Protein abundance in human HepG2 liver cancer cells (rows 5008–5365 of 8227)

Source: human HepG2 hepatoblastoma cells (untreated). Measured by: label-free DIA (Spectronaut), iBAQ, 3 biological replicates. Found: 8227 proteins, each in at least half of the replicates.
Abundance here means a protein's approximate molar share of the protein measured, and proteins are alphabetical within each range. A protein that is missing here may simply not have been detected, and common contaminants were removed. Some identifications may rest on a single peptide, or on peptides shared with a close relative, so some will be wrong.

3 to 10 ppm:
gene_name,accession,name
ABCB4,P21439,Phosphatidylcholine translocator ABCB4
ABCB8,Q9NUT2,Mitochondrial potassium channel ATP-binding subunit
ABHD4,Q8TB40,(Lyso)-N-acylphosphatidylethanolamine lipase
ACAD10,Q6JQN1,Acyl-CoA dehydrogenase family member 10
AFF4,Q9UHB7,AF4/FMR2 family member 4
AIRIM,Q9NX04,AFG2-interacting ribosome maturation factor
ALAS1,P13196,"5-aminolevulinate synthase, non-specific, mitochondrial"
ALKBH2,Q6NS38,DNA oxidative demethylase ALKBH2
AMDHD1,Q96NU7,Probable imidazolonepropionase
ANAPC16,Q96DE5,Anaphase-promoting complex subunit 16
ANLN,Q9NQW6,Anillin
AP3M2,P53677,AP-3 complex subunit mu-2
APH1A,Q96BI3,Gamma-secretase subunit APH-1A
APP,P05067,Amyloid-beta precursor protein
ARG1,P05089,Arginase-1
ARHGEF40,Q8TER5,Rho guanine nucleotide exchange factor 40
ARRDC1,Q8N5I2,Arrestin domain-containing protein 1
ASB9,Q96DX5,Ankyrin repeat and SOCS box protein 9
ATXN3,P54252,Ataxin-3
AVL9,Q8NBF6,Late secretory pathway protein AVL9 homolog
BAG4,O95429,BAG family molecular chaperone regulator 4
BBS1,Q8NFJ9,BBSome complex member BBS1
BECN1,Q14457,Beclin-1
BIN3,Q9NQY0,Bridging integrator 3
BIRC6,Q9NR09,Dual E2 ubiquitin-conjugating enzyme/E3 ubiquitin-protein ligase BIRC6
BPGM,P07738,Bisphosphoglycerate mutase
BRD2,P25440,Bromodomain-containing protein 2
BRD7,Q9NPI1,Bromodomain-containing protein 7
C17orf75,Q9HAS0,Protein Njmu-R1
C1GALT1C1,Q96EU7,C1GALT1-specific chaperone 1
C1orf226,A1L170,Uncharacterized protein C1orf226
CAMK2G,Q13555,Calcium/calmodulin-dependent protein kinase type II subunit gamma
CARNMT1,Q8N4J0,Carnosine N-methyltransferase
CASC3,O15234,Protein CASC3
CASTOR2,A6NHX0,Cytosolic arginine sensor for mTORC1 subunit 2
CBX4,O00257,E3 SUMO-protein ligase CBX4
CCDC127,Q96BQ5,Coiled-coil domain-containing protein 127
CCDC167,Q9P0B6,Coiled-coil domain-containing protein 167
CCDC97,Q96F63,Coiled-coil domain-containing protein 97
CCNA2,P20248,Cyclin-A2
CCNT1,O60563,Cyclin-T1
CD276,Q5ZPR3,CD276 antigen
CD320,Q9NPF0,CD320 antigen
CDA,P32320,Cytidine deaminase
CDC42BPB,Q9Y5S2,Serine/threonine-protein kinase MRCK beta
CDCA7,Q9BWT1,Cell division cycle-associated protein 7
CDKN1B,P46527,Cyclin-dependent kinase inhibitor 1B
CEACAM7,Q14002,Cell adhesion molecule CEACAM7
CEP170,Q5SW79,Centrosomal protein of 170 kDa
CHAC2,Q8WUX2,Glutathione-specific gamma-glutamylcyclotransferase 2
CHAF1A,Q13111,Chromatin assembly factor 1 subunit A
CHCHD4,Q8N4Q1,Mitochondrial intermembrane space import and assembly protein 40
CHD2,O14647,Chromodomain-helicase-DNA-binding protein 2
CHML,P26374,Rab proteins geranylgeranyltransferase component A 2
CHST14,Q8NCH0,Carbohydrate sulfotransferase 14
CLDN6,P56747,Claudin-6
CLN5,O75503,Bis(monoacylglycero)phosphate synthase CLN5
CMC4,P56277,Cx9C motif-containing protein 4
CNOT6L,Q96LI5,CCR4-NOT transcription complex subunit 6-like
CNTNAP1,P78357,Contactin-associated protein 1
COLGALT2,Q8IYK4,Procollagen galactosyltransferase 2
CRCP,O75575,DNA-directed RNA polymerase III subunit RPC9
CSNK1G3,Q9Y6M4,Casein kinase I isoform gamma-3
CTDNEP1,O95476,CTD nuclear envelope phosphatase 1
CTIF,O43310,CBP80/20-dependent translation initiation factor
CTNNAL1,Q9UBT7,Alpha-catulin
CTU1,Q7Z7A3,Cytoplasmic tRNA 2-thiolation protein 1
CYB561D2,O14569,Transmembrane reductase CYB561D2
CYP2S1,Q96SQ9,Cytochrome P450 2S1
CYTH1,Q15438,Cytohesin-1
DAGLB,Q8NCG7,Diacylglycerol lipase-beta
DCAF6,Q58WW2,DDB1- and CUL4-associated factor 6
DDO,Q99489,D-aspartate oxidase
DDX19B,Q9UMR2,ATP-dependent RNA helicase DDX19B
DERPC,P0CG12,Decreased expression in renal and prostate cancer protein
DGCR8,Q8WYQ5,Microprocessor complex subunit DGCR8
DLGAP5,Q15398,Disks large-associated protein 5
DLK1,P80370,Protein delta homolog 1
DMXL1,Q9Y485,DmX-like protein 1
DNAH8,Q96JB1,Dynein axonemal heavy chain 8
DNAJA4,Q8WW22,DnaJ homolog subfamily A member 4
DNAJB2,P25686,DnaJ homolog subfamily B member 2
DNM1,Q05193,Dynamin-1
DPY19L1,Q2PZI1,Protein C-mannosyl-transferase DPY19L1
DSC2,Q02487,Desmocollin-2
DTNBP1,Q96EV8,Dysbindin
DTWD1,Q8N5C7,tRNA-uridine aminocarboxypropyltransferase 1
DUS1L,Q6P1R4,tRNA-dihydrouridine(16/17) synthase [NAD(P)(+)]-like
DUSP11,O75319,RNA/RNP complex-1-interacting phosphatase
DVL2,O14641,Segment polarity protein dishevelled homolog DVL-2
DVL3,Q92997,Segment polarity protein dishevelled homolog DVL-3
ECD,O95905,Protein ecdysoneless homolog
EDEM3,Q9BZQ6,ER degradation-enhancing alpha-mannosidase-like protein 3
EHMT2,Q96KQ7,Histone-lysine N-methyltransferase EHMT2
EIF4ENIF1,Q9NRA8,Eukaryotic translation initiation factor 4E transporter
ELAVL2,Q12926,ELAV-like protein 2
ELL2,O00472,RNA polymerase II elongation factor ELL2
ELMO1,Q92556,Engulfment and cell motility protein 1
EML3,Q32P44,Echinoderm microtubule-associated protein-like 3
EP400,Q96L91,E1A-binding protein p400
EPHB4,P54760,Ephrin type-B receptor 4
ERCC5,P28715,DNA excision repair protein ERCC-5
ERI3,O43414,ERI1 exoribonuclease 3
ESS2,Q96DF8,Splicing factor ESS-2 homolog
FAM120B,Q96EK7,Constitutive coactivator of peroxisome proliferator-activated receptor gamma
FARS2,O95363,"Phenylalanine--tRNA ligase, mitochondrial"
FBXO30,Q8TB52,F-box only protein 30
FGD4,Q96M96,"FYVE, RhoGEF and PH domain-containing protein 4"
FOCAD,Q5VW36,Focadhesin
GALNT4,Q8N4A0,Polypeptide N-acetylgalactosaminyltransferase 4
GATA4,P43694,Transcription factor GATA-4
GET1,O00258,Guided entry of tail-anchored proteins factor 1
GGA1,Q9UJY5,ADP-ribosylation factor-binding protein GGA1
GIT2,Q14161,ARF GTPase-activating protein GIT2
GNB1L,Q9BYB4,Guanine nucleotide-binding protein subunit beta-like protein 1
GNPAT,O15228,Dihydroxyacetone phosphate acyltransferase
GOLM2,Q6P4E1,Protein GOLM2
GPC1,P35052,Glypican-1
GPN3,Q9UHW5,GPN-loop GTPase 3
GTF2H4,Q92759,General transcription factor IIH subunit 4
GTPBP8,Q8N3Z3,GTP-binding protein 8
GYS1,P13807,"Glycogen [starch] synthase, muscle"
HGFAC,Q04756,Hepatocyte growth factor activator serine protease
HIP1,O00291,Huntingtin-interacting protein 1
HLA-B,P01889,"HLA class I histocompatibility antigen, B alpha chain"
HOMER1,Q86YM7,Homer protein homolog 1
HPS6,Q86YV9,BLOC-2 complex member HPS6
HSP90AB2P,Q58FF8,Putative heat shock protein HSP 90-beta 2
IL18,Q14116,Interleukin-18
IL1RAP,Q9NPH3,Interleukin-1 receptor accessory protein
INPP5D,Q92835,"Phosphatidylinositol 3,4,5-trisphosphate 5-phosphatase 1"
INSR,P06213,Insulin receptor
INTS4,Q96HW7,Integrator complex subunit 4
INTS6,Q9UL03,Integrator complex subunit 6
INTS7,Q9NVH2,Integrator complex subunit 7
IRAK1,P51617,Interleukin-1 receptor-associated kinase 1
IRF2,P14316,Interferon regulatory factor 2
ITPRID2,P28290,Protein ITPRID2
ITSN1,Q15811,Intersectin-1
KANK2,Q63ZY3,KN motif and ankyrin repeat domain-containing protein 2
KBTBD4,Q9NVX7,Kelch repeat and BTB domain-containing protein 4
KDM5A,P29375,Lysine-specific demethylase 5A
KIAA0319L,Q8IZA0,Dyslexia-associated protein KIAA0319-like protein
KIF3B,O15066,Kinesin-like protein KIF3B
KIRREL3-AS3,Q8N7Y1,Putative uncharacterized protein KIRREL3-AS3
KLHDC4,Q8TBB5,Kelch domain-containing protein 4
KMT2A,Q03164,Histone-lysine N-methyltransferase 2A
LDHD,Q86WU2,"Probable D-lactate dehydrogenase, mitochondrial"
LPIN2,Q92539,Phosphatidate phosphatase LPIN2
LRCH1,Q9Y2L9,Leucine-rich repeat and calponin homology domain-containing protein 1
LRCH4,O75427,Leucine-rich repeat and calponin homology domain-containing protein 4
LRRC8E,Q6NSJ5,Volume-regulated anion channel subunit LRRC8E
MAGED4,Q96JG8,Melanoma-associated antigen D4
MAP4K5,Q9Y4K4,Mitogen-activated protein kinase kinase kinase kinase 5
MAPK8,P45983,Mitogen-activated protein kinase 8
MCM3AP,O60318,Germinal-center associated nuclear protein
MED11,Q9P086,Mediator of RNA polymerase II transcription subunit 11
MED27,Q6P2C8,Mediator of RNA polymerase II transcription subunit 27
MED6,O75586,Mediator of RNA polymerase II transcription subunit 6
METTL15,A6NJ78,12S rRNA N(4)-cytidine methyltransferase METTL15
MICAL1,Q8TDZ2,[F-actin]-monooxygenase MICAL1
MIER1,Q8N108,Mesoderm induction early response protein 1
MINDY3,Q9H8M7,Ubiquitin carboxyl-terminal hydrolase MINDY-3
MMP14,P50281,Matrix metalloproteinase-14
MORC3,Q14149,MORC family CW-type zinc finger protein 3
MPHOSPH8,Q99549,M-phase phosphoprotein 8
MT-CO3,P00414,Cytochrome c oxidase subunit 3
MT-ND2,P03891,NADH-ubiquinone oxidoreductase chain 2
MT2A,P02795,Metallothionein-2
MTFR1,Q15390,Mitochondrial fission regulator 1
MTMR1,Q13613,Phosphatidylinositol-3-phosphate phosphatase MTMR1
MTR,Q99707,Methionine synthase
MTUS1,Q9ULD2,Microtubule-associated tumor suppressor 1
MUL1,Q969V5,Mitochondrial ubiquitin ligase activator of NFKB 1
MVB12B,Q9H7P6,Multivesicular body subunit 12B
NAA16,Q6N069,"N-alpha-acetyltransferase 16, NatA auxiliary subunit"
NAB2,Q15742,NGFI-A-binding protein 2
NEK3,P51956,Serine/threonine-protein kinase Nek3
NFATC2,Q13469,"Nuclear factor of activated T-cells, cytoplasmic 2"
NFIC,P08651,Nuclear factor 1 C-type
NFKBIB,Q15653,NF-kappa-B inhibitor beta
NFXL1,Q6ZNB6,NF-X1-type zinc finger protein NFXL1
NGRN,Q9NPE2,Neugrin
NHSL1,Q5SYE7,NHS-like protein 1
NID1,P14543,Nidogen-1
NKAPD1,Q6ZUT1,Uncharacterized protein NKAPD1
NME4,O00746,"Nucleoside diphosphate kinase, mitochondrial"
NME7,Q9Y5B8,Nucleoside diphosphate kinase homolog 7
NMNAT3,Q96T66,Nicotinamide/nicotinic acid mononucleotide adenylyltransferase 3
NR2F1,P10589,COUP transcription factor 1
NR5A1,Q13285,Steroidogenic factor 1
NRBF2,Q96F24,Nuclear receptor-binding factor 2
NUDT1,P36639,Oxidized purine nucleoside triphosphate hydrolase
NUDT4B,A0A024RBG1,Diphosphoinositol polyphosphate phosphohydrolase NUDT4B
ORC3,Q9UBD5,Origin recognition complex subunit 3
OSGEPL1,Q9H4B0,"tRNA N6-adenosine threonylcarbamoyltransferase, mitochondrial"
PALLD,Q8WX93,Palladin
PALS1,Q8N3R9,Protein PALS1
PANK2,Q9BZ23,"Pantothenate kinase 2, mitochondrial"
PARVB,Q9HBI1,Beta-parvin
PCBP4,P57723,Poly(rC)-binding protein 4
PDRG1,Q9NUG6,p53 and DNA damage-regulated protein 1
PEX5,P50542,Peroxisomal targeting signal 1 receptor
PGS1,Q32NB8,"CDP-diacylglycerol--glycerol-3-phosphate 3-phosphatidyltransferase, mitochondrial"
PHF10,Q8WUB8,PHD finger protein 10
PHYH,O14832,"Phytanoyl-CoA dioxygenase, peroxisomal"
PIK3R1,P27986,Phosphatidylinositol 3-kinase regulatory subunit alpha
PIP5K1A,Q99755,Phosphatidylinositol 4-phosphate 5-kinase type-1 alpha
PLCD3,Q8N3E9,"1-phosphatidylinositol 4,5-bisphosphate phosphodiesterase delta-3"
PLXNA1,Q9UIW2,Plexin-A1
POLR2J,P52435,DNA-directed RNA polymerase II subunit RPB11-a
POMGNT1,Q8WZA1,"Protein O-linked-mannose beta-1,2-N-acetylglucosaminyltransferase 1"
POSTN,Q15063,Periostin
POTEJ,P0CG39,POTE ankyrin domain family member J
PPP1R12B,O60237,Protein phosphatase 1 regulatory subunit 12B
PPP1R12C,Q9BZL4,Protein phosphatase 1 regulatory subunit 12C
PPP1R13L,Q8WUF5,RelA-associated inhibitor
PPP1R18,Q6NYC8,Phostensin
PRC1,O43663,Protein regulator of cytokinesis 1
PRKAB2,O43741,5'-AMP-activated protein kinase subunit beta-2
PRKRIP1,Q9H875,PRKR-interacting protein 1
PROSER2,Q86WR7,Proline and serine-rich protein 2
PRPF18,Q99633,Pre-mRNA-splicing factor 18
PRTFDC1,Q9NRG1,Phosphoribosyltransferase domain-containing protein 1
PRXL2B,Q8TBF2,Prostamide/prostaglandin F synthase
PSEN1,P49768,Presenilin-1
PSMB10,P40306,Proteasome subunit beta type-10
PSMB9,P28065,Proteasome subunit beta type-9
PTAR1,Q7Z6K3,Protein prenyltransferase alpha subunit repeat-containing protein 1
PTBP2,Q9UKA9,Polypyrimidine tract-binding protein 2
PTGR2,Q8N8N7,Prostaglandin reductase 2
PTPN6,P29350,Tyrosine-protein phosphatase non-receptor type 6
PUS7L,Q9H0K6,Pseudouridylate synthase PUS7L
QSOX1,O00391,Sulfhydryl oxidase 1
RAB11FIP5,Q9BXF6,Rab11 family-interacting protein 5
RAB4B,P61018,Ras-related protein Rab-4B
RAF1,P04049,RAF proto-oncogene serine/threonine-protein kinase
RAI1,Q7Z5J4,Retinoic acid-induced protein 1
RB1,P06400,Retinoblastoma-associated protein
RBBP6,Q7Z6E9,E3 ubiquitin-protein ligase RBBP6
RBM15B,Q8NDT2,Putative RNA-binding protein 15B
RBM45,Q8IUH3,RNA-binding protein 45
RBMX2,Q9Y388,"RNA-binding motif protein, X-linked 2"
RCE1,Q9Y256,CAAX prenyl protease 2
REEP4,Q9H6H4,Receptor expression-enhancing protein 4
RELN,P78509,Reelin
REPIN1,Q9BWE0,DNA-binding protein REPIN1
RETREG2,Q8NC44,Reticulophagy regulator 2
RHPN2,Q8IUC4,Rhophilin-2
RIN1,Q13671,Ras and Rab interactor 1
RMND5A,Q9H871,E3 ubiquitin-protein transferase RMND5A
RNF7,Q9UBF6,RING-box protein 2
RPS6KA5,O75582,Ribosomal protein S6 kinase alpha-5
RRAGC,Q9HB90,Ras-related GTP-binding protein C
SAP30,O75446,Histone deacetylase complex subunit SAP30
SASS6,Q6UVJ0,Spindle assembly abnormal protein 6 homolog
SCAF1,Q9H7N4,"Splicing factor, arginine/serine-rich 19"
SCARF2,Q96GP6,Scavenger receptor class F member 2
SCML2,Q9UQR0,Sex comb on midleg-like protein 2
SDHC,Q99643,"Succinate dehydrogenase cytochrome b560 subunit, mitochondrial"
SEC14L2,O76054,SEC14-like protein 2
SEMA3B,Q13214,Semaphorin-3B
SLC12A2,P55011,Solute carrier family 12 member 2
SLC23A2,Q9UGH3,Solute carrier family 23 member 2
SLC25A33,Q9BSK2,Solute carrier family 25 member 33
SLC25A46,Q96AG3,Mitochondrial outer membrane protein SLC25A46
SLC26A6,Q9BXS9,Solute carrier family 26 member 6
SLC2A2,P11168,"Solute carrier family 2, facilitated glucose transporter member 2"
SLC30A9,Q6PML9,"Proton-coupled zinc antiporter SLC30A9, mitochondrial"
SLC38A10,Q9HBR0,Solute carrier family 38 member 10
SLC39A10,Q9ULF5,Zinc transporter ZIP10
SLC4A2,P04920,Anion exchange protein 2
SLU7,O95391,Pre-mRNA-splicing factor SLU7
SMG1,Q96Q15,Serine/threonine-protein kinase SMG1
SNTA1,Q13424,Alpha-1-syntrophin
SNX30,Q5VWJ9,Sorting nexin-30
SNX33,Q8WV41,Sorting nexin-33
SNX7,Q9UNH6,Sorting nexin-7
SP100,P23497,Nuclear autoantigen Sp-100
SPATA33,Q96N06,Spermatogenesis-associated protein 33
SPC24,Q8NBT2,Kinetochore protein Spc24
SPPL2A,Q8TCT8,Signal peptide peptidase-like 2A
SRGAP2,O75044,SLIT-ROBO Rho GTPase-activating protein 2
SRR,Q9GZT4,Serine racemase
ST3GAL1,Q11201,"CMP-N-acetylneuraminate-beta-galactosamide-alpha-2,3-sialyltransferase 1"
STAG1,Q8WVM7,Cohesin subunit SA-1
STX3,Q13277,Syntaxin-3
SULF2,Q8IWU5,Extracellular sulfatase Sulf-2
SULT1C2,O00338,Sulfotransferase 1C2
SYNE3,Q6ZMZ3,Nesprin-3
SYNJ1,O43426,Synaptojanin-1
TADA2B,Q86TJ2,Transcriptional adapter 2-beta
TAF12,Q16514,Transcription initiation factor TFIID subunit 12
TAOK3,Q9H2K8,Serine/threonine-protein kinase TAO3
TBC1D23,Q9NUY8,TBC1 domain family member 23
TBX3,O15119,T-box transcription factor TBX3
TBXT,O15178,T-box transcription factor T
TCEAL1,Q15170,Transcription elongation factor A protein-like 1
TCP11L1,Q9NUJ3,T-complex protein 11-like protein 1
TGFB1,P01137,Transforming growth factor beta-1 proprotein
TGFBR3,Q03167,Transforming growth factor beta receptor type 3
TIMM8B,Q9Y5J9,Mitochondrial import inner membrane translocase subunit Tim8 B
TLK1,Q9UKI8,Serine/threonine-protein kinase tousled-like 1
TMEM181,Q9P2C4,Transmembrane protein 181
TMEM222,Q9H0R3,Transmembrane protein 222
TMEM245,Q9H330,Transmembrane protein 245
TMEM50B,P56557,Transmembrane protein 50B
TMEM65,Q6PI78,Transmembrane protein 65
TMEM68,Q96MH6,DGAT1/2-independent enzyme synthesizing storage lipids
TMPRSS9,Q7Z410,Transmembrane protease serine 9
TNFRSF10B,O14763,Tumor necrosis factor receptor superfamily member 10B
TOM1L2,Q6ZVM7,TOM1-like protein 2
TOMM40L,Q969M1,Mitochondrial import receptor subunit TOM40B
TOR2A,Q5JU69,Torsin-2A
TPCN1,Q9ULQ1,Two pore channel protein 1
TPRN,Q4KMQ1,Taperin
TRIM5,Q9C035,Tripartite motif-containing protein 5
TRIP11,Q15643,Thyroid receptor-interacting protein 11
TRMT10A,Q8TBZ6,tRNA methyltransferase 10 homolog A
TRMT61B,Q9BVS5,"tRNA (adenine(58)-N(1))-methyltransferase, mitochondrial"
TSC22D1,Q15714,TSC22 domain family protein 1
TSPAN9,O75954,Tetraspanin-9
TSR2,Q969E8,Pre-rRNA-processing protein TSR2 homolog
TTI1,O43156,TELO2-interacting protein 1 homolog
TXNDC11,Q6PKC3,Thioredoxin domain-containing protein 11
TXNDC15,Q96J42,Thioredoxin domain-containing protein 15
TXNL4A,P83876,Thioredoxin-like protein 4A
UBR2,Q8IWV8,E3 ubiquitin-protein ligase UBR2
UBTD1,Q9HAC8,Ubiquitin domain-containing protein 1
UEVLD,Q8IX04,Ubiquitin-conjugating enzyme E2 variant 3
UHRF2,Q96PU4,E3 ubiquitin-protein ligase UHRF2
UNC13B,O14795,Protein unc-13 homolog B
URB1,O60287,Nucleolar pre-ribosomal-associated protein 1
URGCP,Q8TCY9,Up-regulator of cell proliferation
URM1,Q9BTM9,Ubiquitin-related modifier 1
USP16,Q9Y5T5,Ubiquitin carboxyl-terminal hydrolase 16
USP40,Q9NVE5,Ubiquitin carboxyl-terminal hydrolase 40
VGLL4,Q14135,Transcription cofactor vestigial-like protein 4
VIPAS39,Q9H9C1,Spermatogenesis-defective protein 39 homolog
VPS13C,Q709C8,Intermembrane lipid transfer protein VPS13C
VPS37A,Q8NEZ2,Vacuolar protein sorting-associated protein 37A
WAC,Q9BTA9,WW domain-containing adapter protein with coiled-coil
WDR44,Q5JSH3,WD repeat-containing protein 44
WDR59,Q6PJI9,GATOR2 complex protein WDR59
WDR81,Q562E7,WD repeat-containing protein 81
WIPI2,Q9Y4P8,WD repeat domain phosphoinositide-interacting protein 2
WNK2,Q9Y3S1,Serine/threonine-protein kinase WNK2
XIAP,P98170,E3 ubiquitin-protein ligase XIAP
XPO4,Q9C0E2,Exportin-4
YPEL5,P62699,Protein yippee-like 5
ZBTB10,Q96DT7,Zinc finger and BTB domain-containing protein 10
ZC3H13,Q5T200,Zinc finger CCCH domain-containing protein 13
ZC3H7A,Q8IWR0,Zinc finger CCCH domain-containing protein 7A
ZDHHC5,Q9C0B5,Palmitoyltransferase ZDHHC5
ZFAND1,Q8TCF1,AN1-type zinc finger protein 1
ZFYVE19,Q96K21,Abscission/NoCut checkpoint regulator
ZMIZ2,Q8NF64,Zinc finger MIZ domain-containing protein 2
ZNF579,Q8NAF0,Zinc finger protein 579